## COMM domain-containing protein 2 (COMMD2) in Homo sapiens (entries 1 to 245 of 490)

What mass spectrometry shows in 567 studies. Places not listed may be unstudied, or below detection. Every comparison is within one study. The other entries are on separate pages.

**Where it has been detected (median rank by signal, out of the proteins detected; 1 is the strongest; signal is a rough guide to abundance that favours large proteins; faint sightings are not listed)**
- myotubes [#550 of 4800 (1 study)]
- EOL-1 cells [#710 of 5900 (1 study)]
- SET-2 cells [#750 of 5900 (1 study)]
- SD-1 cells [#750 of 5700 (1 study)]
- ME-1 cells [#760 of 5800 (1 study)]
- ML-2 cells [#850 of 5800 (1 study)]
- OCI-AML5 cells [#860 of 5900 (1 study)]
- SKM-1 cells [#960 of 6000 (1 study)]
- KG-1a cells [#980 of 6000 (1 study)]
- PLB-985 cells [#980 of 5900 (1 study)]
- HEL92.1.7 cells [#970 of 5800 (1 study)]
- Kasumi-1 cells [#1000 of 5900 (1 study)]
- SIG-M5 cells [#1000 of 5800 (1 study)]
- UT-7 cells [#1100 of 5900 (1 study)]
- VL-17A cells [#1200 of 6100 (1 study)]
- PL-21 cells [#1100 of 5700 (1 study)]
- OCI-AML3 cells [#1200 of 6000 (1 study)]
- KG-1 cells [#1300 of 6000 (1 study)]
- Mono-Mac-6 cells [#1300 of 6000 (1 study)]
- HT-29 cells [#1700 of 9100 (3 studies, 1600 to 3300)]
- lymphoma cell lines [#1700 of 9100 (1 study)]
- pancreatic stroma [#1300 of 5300 (1 study)]
- MM6 cells [#1400 of 5900 (1 study)]
- dental pulp stem cells [#1200 of 4400 (1 study)]
- RS4;11 cells [#1500 of 5800 (1 study)]
- microglia [#1700 of 7200 (1 study)]
- OCI-AML2 cells [#1600 of 6100 (1 study)]
- mobilized peripheral blood CD34+ cells [#1900 of 8300 (1 study)]
- organotypic epidermis [#1700 of 6700 (1 study)]
- iPSC-derived macrophages [#1500 of 5300 (3 studies, 1400 to 2900)]
- leukemic stem/progenitor cells [#1900 of 7800 (1 study)]
- iPSC-derived cardiomyocytes [#1700 of 6400 (4 studies, 830 to 6200)]
- skull [#1400 of 4200 (2 studies, 740 to 2100)]
- articular chondrocytes [#1900 of 7200 (1 study)]
- NB4 cells [#1600 of 4900 (2 studies, 1200 to 1900)]
- SaOS-2 cells [#1700 of 5400 (2 studies, 1200 to 2100)]
- SCaBER cells [#1700 of 5400 (1 study)]
- skin organoid epidermis [#2000 of 7100 (1 study)]
- vertebra bone marrow [#1800 of 5400 (1 study)]
- kidney [#1600 of 3900 (3 studies, 1100 to 1900)]
- HMy2.C1R cells [#2200 of 7700 (1 study)]
- monocyte-derived macrophages [#1900 of 5700 (5 studies, 940 to 2300)]
- pelvis [#1900 of 5400 (1 study)]
- temporal lobe [#1600 of 3800 (1 study)]
- NCI-H23 cells [#1900 of 5400 (2 studies, 1400 to 2300)]
- OV81.2 cells [#2200 of 7200 (1 study)]
- meninges [#1400 of 3100 (1 study)]
- MOLM-13 cells [#2300 of 7600 (2 studies, 1000 to 3500)]
- skull bone marrow [#1700 of 4300 (1 study)]
- colon goblet cells [#2200 of 6800 (1 study)]
- vertebra [#2000 of 5700 (1 study)]
- JeKo-1 cells [#1900 of 5500 (1 study)]
- prostate cancer cells [#2600 of 9600 (1 study)]
- OVCAR-3 cells [#2500 of 8700 (2 studies, 2100 to 2900)]
- melanoma [#2300 of 7300 (3 studies, 2000 to 3300)]
- thoracic aorta [#2200 of 6800 (1 study)]
- pelvis bone marrow [#2000 of 5500 (1 study)]
- mature monocyte-derived dendritic cells (Homo sapiens with human herpesvirus 2) [#1700 of 3800 (1 study)]
- OPM-2 cells [#2500 of 8100 (1 study)]
- limbal epithelial stem cells [#1800 of 4100 (1 study)]
- pancreatic islets [#2300 of 6900 (1 study)]
- monocyte-derived mature dendritic cells [#1700 of 3900 (1 study)]
- neutrophils [#1700 of 3900 (2 studies, 1500 to 1900)]
- coronary artery smooth muscle cells [#1700 of 3600 (2 studies, 1600 to 1800)]
- midbrain organoids [#2200 of 6300 (1 study)]
- A549 cells (Homo sapiens with Influenza B virus) [#2100 of 5300 (1 study)]
- HL-60 cells [#2100 of 5700 (3 studies, 1000 to 3200)]
- synovial fibroblasts [#2200 of 6000 (1 study)]
- HepaRG cells [#1400 of 2400 (1 study)]
- iPSC-derived midbrain dopaminergic neurons [#2300 of 6800 (2 studies, 2000 to 2700)]
- MV4-11 cells [#2400 of 7000 (4 studies, 910 to 3400)]
- U2OS cells [#2400 of 6600 (11 studies, middle half 2200 to 2900)]
- cultured adipocytes [#2200 of 6000 (1 study)]
- BLM cells [#2600 of 7700 (1 study)]
- H1299 cells [#2500 of 7300 (3 studies, 2300 to 3200)]
- gingival fibroblasts (Homo sapiens with Human alphaherpesvirus 1) [#2100 of 5200 (1 study)]
- monocyte-derived mature dendritic cells (Homo sapiens with Human alphaherpesvirus 2) [#1800 of 3900 (1 study)]
- mesenchymal stem cells [#2100 of 5100 (2 studies, 1700 to 2500)]
- monocytes [#1600 of 2800 (1 study)]
- T cells [#1900 of 3900 (2 studies, 1800 to 1900)]
- epidermis [#1500 of 2600 (1 study)]
- lung [#2800 of 8800 (3 studies, 1800 to 4500)]
- stem cell-derived islets [#2000 of 4700 (1 study)]
- monocyte-derived mature dendritic cells (Homo sapiens with Human alphaherpesvirus 1) [#1900 of 3900 (1 study)]
- monocytes (Homo sapiens with Zika virus) [#1600 of 2800 (1 study)]
- A549 cells [#2600 of 7200 (19 studies, middle half 2300 to 3300)]
- MDA-MB-415 cells [#1900 of 4000 (1 study)]
- A549 cells (Homo sapiens with Severe acute respiratory syndrome coronavirus 2) [#2300 of 5500 (2 studies, 510 to 4000)]
- LPS141 cells [#2500 of 6600 (1 study)]
- A549-ACE2 cells (Homo sapiens with Severe acute respiratory syndrome-related coronavirus) [#2300 of 5700 (1 study)]
- adrenal medulla [#1500 of 2400 (1 study)]
- bone marrow [#1900 of 3800 (2 studies, 1200 to 2700)]
- mature monocyte-derived dendritic cells (Homo sapiens with human herpesvirus 1) [#1900 of 3800 (1 study)]
- memory T cells [#2300 of 5500 (1 study)]
- cerebellum [#1900 of 3900 (1 study)]
- LGG275 astrocytoma cells [#2300 of 5300 (1 study)]
- bone marrow mesenchymal stromal cells [#2400 of 5800 (1 study)]
- skin-derived mast cells [#2000 of 4100 (1 study)]
- epidermis of skin equivalent [#1900 of 3700 (1 study)]
- AML blasts [#2400 of 5800 (2 studies, 1700 to 3100)]
- pancreatic duct-like organoids [#2300 of 5200 (2 studies, 580 to 4000)]
- Jurkat cells [#2600 of 6500 (12 studies, middle half 2000 to 2800)]
- ReN-derived astrocytes [#1500 of 2300 (1 study)]
- IMR-90 cells [#2800 of 7500 (1 study)]
- CD3+ T cells [#1800 of 3100 (1 study)]
- tumor pericytes [#2400 of 5600 (1 study)]
- SW1463 cells [#3000 of 8600 (1 study)]
- A431 cells [#2600 of 6200 (2 studies, 2500 to 2600)]
- A549 cells (Homo sapiens with Influenza A virus) [#2700 of 7100 (4 studies, 2000 to 5400)]
- iPSC-derived myoblasts [#2500 of 5700 (1 study)]
- infrarenal aorta [#1600 of 2300 (1 study)]
- brown adipocytes [#1800 of 3100 (1 study)]
- TIG-3 cells [#2700 of 6700 (1 study)]
- KGN cells [#2100 of 4200 (2 studies, 1500 to 2800)]
- mature monocyte-derived dendritic cells [#2000 of 3800 (1 study)]
- A549-ACE2 cells (Homo sapiens with Severe acute respiratory syndrome coronavirus 2) [#2500 of 5700 (3 studies, 2400 to 4200)]
- exocrine pancreas parenchyma [#2500 of 5900 (1 study)]
- kidney endothelial cells [#3000 of 8500 (1 study)]
- subcutaneous adipose tissue [#2300 of 4800 (2 studies, 1900 to 2600)]
- Panc-1 cells [#2800 of 7200 (4 studies, 2400 to 3600)]
- JJN-3 cells [#3000 of 8400 (1 study)]
- SK-MEL-147 cells [#3000 of 8000 (1 study)]
- aortic endothelial cells [#3100 of 8600 (1 study)]
- pancreas [#2600 of 6200 (3 studies, 660 to 3300)]
- HEK293 Flp-In cells [#3100 of 8400 (1 study)]
- QBI-293 cells [#2800 of 7000 (1 study)]
- HUVEC [#2700 of 6500 (5 studies, 2500 to 3700)]
- cardiac fibroblasts [#2100 of 3900 (1 study)]
- cancer-associated fibroblasts [#2700 of 6700 (2 studies, 2200 to 3200)]
- dermal fibroblasts [#2600 of 5700 (8 studies, middle half 1900 to 3200)]
- Ramos cells [#2700 of 6600 (3 studies, 2300 to 4000)]
- HCT-15 cells [#2600 of 5900 (2 studies, 2200 to 3000)]
- regulatory T cells [#1900 of 3100 (1 study)]
- HFF-1 cells [#2700 of 6500 (2 studies, 1900 to 3500)]
- mitral valve [#1800 of 3000 (1 study)]
- AML cells [#2700 of 6300 (2 studies, 1100 to 4300)]
- DU145 cells [#2600 of 6000 (1 study)]
- carotid atherosclerotic plaque [#2300 of 4400 (1 study)]
- SEM cells [#3100 of 8100 (1 study)]
- cardiac endothelial cells [#3100 of 8400 (1 study)]
- lung endothelial cells [#3200 of 8500 (1 study)]
- DAOY cells [#2600 of 5900 (2 studies, 2200 to 3100)]
- HCC1937 cells [#2200 of 4100 (1 study)]
- LNCaP AI cells [#2800 of 6700 (1 study)]
- iPSC-derived microglia [#2400 of 4800 (4 studies, 1000 to 4300)]
- hTERT RPE-1 cells [#2700 of 6100 (2 studies, 2400 to 3000)]
- pancreatic cancer cell lines [#2000 of 3500 (1 study)]
- medulloblastoma tumor [#3200 of 8300 (1 study)]
- blood outgrowth endothelial cells [#3200 of 8300 (1 study)]
- low-density neutrophils [#1900 of 3100 (1 study)]
- skin [#2500 of 5000 (2 studies, 1900 to 3000)]
- HMEC-1 cells [#2000 of 3300 (1 study)]
- brain endothelial cells [#3200 of 8500 (1 study)]
- THP-1 cells [#2700 of 6100 (7 studies, 1100 to 4300)]
- kidney tubular epithelial cells [#3400 of 9200 (1 study)]
- MCF-7 cells [#2900 of 7000 (12 studies, middle half 2600 to 4500)]
- granulosa cells [#2400 of 4600 (1 study)]
- transplanted colon organoids [#2400 of 4700 (1 study)]
- HT-1080 cells [#2900 of 6600 (4 studies, 2200 to 4100)]
- lung tumor [#2700 of 5700 (4 studies, 1800 to 3300)]
- colon [#2400 of 4400 (3 studies, 2300 to 3000)]
- MM.1S cells [#2800 of 6400 (6 studies, 830 to 5800)]
- skin fibroblasts [#2900 of 6800 (2 studies, 2100 to 3800)]
- macrophages [#2200 of 3900 (1 study)]
- EBC-1 cells [#3000 of 7100 (1 study)]
- liver endothelial cells [#3300 of 8400 (1 study)]
- HAP1 cells [#3000 of 7100 (8 studies, middle half 2500 to 4500)]
- A2780 cells [#3100 of 7600 (2 studies, 2900 to 3400)]
- blood neutrophils [#2300 of 4100 (5 studies, 2000 to 3300)]
- hepatocytes [#2300 of 4300 (2 studies, 2300 to 2400)]
- Purkinje cells [#2100 of 3400 (1 study)]
- SK-OV-3 cells [#2400 of 4400 (2 studies, 2000 to 2700)]
- U-937 cells [#2800 of 6100 (2 studies, 1300 to 4300)]
- circulating osteoprogenitor cells [#1900 of 2900 (1 study)]
- NCI-H929 cells [#3300 of 8500 (1 study)]
- neural progenitor cells [#3100 of 7500 (2 studies, 3000 to 3300)]
- exocrine pancreas [#3000 of 6700 (1 study)]
- naive T cells [#2700 of 5400 (1 study)]
- myoblasts [#2100 of 3400 (1 study)]
- NCI-H2030 cells [#2700 of 5600 (2 studies, 2600 to 2900)]
- fibroblasts (Homo sapiens with human cytomegalovirus) [#3000 of 6600 (1 study)]
- interventricular septum [#2700 of 5400 (1 study)]
- A375 cells [#2900 of 6200 (7 studies, 1900 to 5200)]
- colon organoids [#3200 of 7500 (1 study)]
- BE(2)-C cells [#3200 of 7400 (1 study)]
- umbilical vein endothelial cells [#2900 of 5900 (3 studies, 2400 to 3500)]
- Flp-In 293 cells [#3300 of 7700 (1 study)]
- pancreatic tumor [#3400 of 8200 (2 studies, 2800 to 4000)]
- cortical organoids [#2900 of 6100 (1 study)]
- UM-UC-3 cells [#2700 of 5200 (1 study)]
- renal proximal tubular epithelial cells [#3200 of 7500 (1 study)]
- T47D cells [#2800 of 5600 (5 studies, 1800 to 4400)]
- bronchial epithelial cells (Homo sapiens with Severe acute respiratory syndrome-related coronavirus) [#2800 of 5400 (1 study)]
- BeWo b30 cells [#2200 of 3400 (1 study)]
- pancreatic stellate cells [#2500 of 4200 (1 study)]
- renal proximal tubular epithelial cells (Homo sapiens with BK polyomavirus) [#3300 of 7500 (1 study)]
- temporal cortex [#2600 of 4800 (2 studies, 2500 to 2700)]
- intestinal epithelial cell monolayers [#2800 of 5500 (1 study)]
- HFFF2 cells [#3100 of 6700 (1 study)]
- A549 cells (Homo sapiens with Human adenovirus C serotype 5) [#2900 of 5600 (1 study)]
- adrenal gland [#2800 of 5600 (2 studies, 2100 to 3600)]
- LP-1 cells [#3500 of 8100 (1 study)]
- keratinocytes [#2400 of 4000 (3 studies, 1800 to 2700)]
- left ventricle [#2900 of 5600 (4 studies, 2600 to 4000)]
- lentoid bodies [#3600 of 8700 (1 study)]
- Tig120 fibroblasts [#2300 of 3500 (1 study)]
- endometrium [#2400 of 4000 (1 study)]
- cerebral organoids [#3300 of 7200 (4 studies, 2500 to 4100)]
- SKOV3-IP1 cells [#3100 of 6300 (1 study)]
- MEG-01 cells [#3300 of 7400 (1 study)]
- RKO cells [#3200 of 6600 (4 studies, 2300 to 5200)]
- medulloblastoma [#3400 of 7700 (2 studies, 3100 to 3700)]
- HEK293T cells [#3100 of 6300 (23 studies, middle half 2400 to 3700)]
- heart left ventricle [#3200 of 6800 (2 studies, 2900 to 3500)]
- bronchial epithelial cells [#2900 of 5500 (1 study)]
- Caco-2 cells [#3400 of 7400 (1 study)]
- Calu-3 cells [#3400 of 7400 (2 studies, 2900 to 3900)]
- SK-MEL-2 cells [#3200 of 6600 (1 study)]
- substantia nigra [#2800 of 5200 (1 study)]
- glioblastoma cells [#3300 of 7200 (3 studies, 2000 to 4200)]
- 22Rv1 cells [#3100 of 6300 (4 studies, 2300 to 4800)]
- Caco-2 cells (Homo sapiens with Severe acute respiratory syndrome coronavirus 2) [#3400 of 7400 (1 study)]
- liver sinusoidal endothelial cells [#3300 of 6800 (1 study)]
- A673 cells [#3200 of 6300 (1 study)]
- peripheral blood mononuclear cells [#3200 of 6300 (2 studies, 2300 to 4100)]
- induced neurons [#3500 of 7600 (3 studies, 3200 to 6100)]
- DLD-1 cells [#3800 of 8900 (3 studies, 3500 to 3800)]
- K562 cells [#3300 of 6900 (12 studies, middle half 3000 to 3700)]
- pericytes (Homo sapiens with Human immunodeficiency virus 1 with Severe acute respiratory syndrome coronavirus 2) [#3200 of 6500 (1 study)]
- embryoid bodies [#3800 of 9000 (1 study)]
- PC-3 cells [#3400 of 7200 (6 studies, 2500 to 5200)]
- MKL-1 cells (Homo sapiens with Merkel cell polyomavirus) [#2500 of 3900 (1 study)]
- CD34+ hematopoietic stem/progenitor cells [#3400 of 7000 (1 study)]
- bronchoalveolar lavage fluid [#2700 of 4600 (1 study)]
- placenta barrier model [#3400 of 7000 (1 study)]
- H441 cells [#3600 of 7700 (2 studies, 2600 to 4500)]
- Ishikawa cells [#3000 of 5400 (2 studies, 2300 to 3700)]
- perirhinal cortex [#2800 of 4900 (1 study)]
- breast [#3300 of 6600 (2 studies, 2700 to 3900)]
- liver spheroids [#3100 of 5900 (1 study)]
- pericytes [#3300 of 6500 (1 study)]
- HaCaT cells [#3900 of 9000 (2 studies, 2200 to 5500)]
- stratum corneum [#2400 of 3500 (1 study)]
- BT-474 cells [#3100 of 5800 (4 studies, 2500 to 3900)]
- bronchial epithelial cells (Homo sapiens with Severe acute respiratory syndrome coronavirus 2) [#3000 of 5400 (1 study)]